Chlorocebus sabaeus RAB6B RAB6B, member RAS oncogene family

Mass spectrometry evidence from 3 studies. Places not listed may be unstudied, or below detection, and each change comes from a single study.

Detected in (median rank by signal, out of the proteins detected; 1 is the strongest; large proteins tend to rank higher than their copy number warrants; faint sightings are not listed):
- Vero E6 cells (Chlorocebus sabaeus with Severe acute respiratory syndrome coronavirus 2) — rank 1300 of 3900 (2 studies, 1000 to 1600)
- Vero E6 cells — rank 1700 of 6100 (1 study)
- COS-7 cells — rank 4700 of 7900 (1 study)